## Macaca fascicularis RNA helicase (EGM_18694)

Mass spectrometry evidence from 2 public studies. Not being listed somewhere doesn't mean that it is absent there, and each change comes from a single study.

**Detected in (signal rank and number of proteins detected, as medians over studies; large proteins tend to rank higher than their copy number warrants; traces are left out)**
cerebral cortex — #890 of 5300 (1 study)
spinal cord — #1100 of 5200 (1 study)
liver — #1600 of 4300 (1 study)